## Ptprc, Receptor-type tyrosine-protein phosphatase C, Rattus norvegicus [P04157]

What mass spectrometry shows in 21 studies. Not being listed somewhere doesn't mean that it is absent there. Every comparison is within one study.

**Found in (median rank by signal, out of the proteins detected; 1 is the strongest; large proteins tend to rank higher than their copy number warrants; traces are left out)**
  thymus [rank 120 of 3800 (1 study)]
  biotube graft [rank 130 of 1600 (1 study)]
  NR8383 cells [rank 210 of 3700 (2 studies, 150 to 280)]
  NR8383 macrophages [rank 140 of 1300 (1 study)]
  spleen [rank 450 of 2600 (1 study)]
  blood [rank 460 of 1400 (1 study)]
  lung [rank 1500 of 5100 (3 studies, 1400 to 2100)]
  liver [rank 2600 of 5300 (2 studies, 2200 to 3000)]
  spinal cord [rank 3000 of 7100 (1 study)]
  neurointermediate lobe of pituitary [rank 3500 of 7300 (2 studies, 3100 to 4000)]
  cerebral cortex [rank 2600 of 3900 (1 study)]
  kidney [rank 4000 of 7600 (2 studies, 3900 to 4000)]
  heart [rank 4000 of 6700 (1 study)]
  hippocampus [rank 5500 of 8500 (2 studies, 5400 to 5700)]

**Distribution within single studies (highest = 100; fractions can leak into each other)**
  spleen 100, lung 15, liver 3, kidney 2
  lung 100, skeletal muscle 82, kidney 36
  microvascular fragment spheroids 100, angiotumoroids 26

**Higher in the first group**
  MCAO with 7 days reperfusion vs sham, in right cerebral cortex of adult rats: 2.9-fold (n=4)
  MCAO with 14 days reperfusion vs sham, in right cerebral cortex of adult rats: 2.5-fold (n=4)
  NHE6 knockout vs wild type, in hippocampus of young (1.5-month-old) male rats: 2.1-fold (n=7)
  NHE6 knockout vs wild type, in hippocampus of 8.5-month-old male rats: 2-fold (n=7)
  3 h after oleic acid vs before treatment, in lung tissue of rats: 1.6-fold (n=3)

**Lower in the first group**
  angiotumoroid (tumor cells plus microvascular fragments) vs microvascular fragment spheroid, in angiotumoroids of primary rat breast tumor cells co-cultured with adipose-derived microvascular fragments in low-attachment culture vs spheroids of rat adipose-derived microvascular fragments grown in low-attachment culture: 3.8-fold (n=4)

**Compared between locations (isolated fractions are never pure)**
  defect callus with scaffold vs contralateral bone, diabetic rats, 21 days, in femoral bone tissue of rats: 1.4-fold lower (n=4)
  kidney vs lung, in Rattus norvegicus: 5.5-fold lower (n=8, technical repeats)
  lung vs kidney, in Rattus norvegicus: 2.6-fold higher (n=4)
  leg muscle vs kidney, in Rattus norvegicus: 2.4-fold higher (n=4)